Title: Glycine max LOC100784963 – LEA_2 domain-containing protein

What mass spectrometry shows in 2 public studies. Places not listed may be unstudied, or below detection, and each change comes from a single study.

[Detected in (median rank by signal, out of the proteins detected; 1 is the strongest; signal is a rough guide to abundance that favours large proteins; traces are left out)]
- root | rank 2500 of 5500 (1 study)
- leaf | rank 4600 of 7200 (1 study)

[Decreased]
- roots including hypocotyl of 4-day-old soybean seedlings, cultivar Enrei | flooding (2 days) vs non-flooded, in wild type | 1.5-fold (n=3)
- roots including hypocotyl of 4-day-old soybean seedlings, flooding-tolerant mutant line | flooding (2 days) vs non-flooded, in mutant line | 1.6-fold (n=3)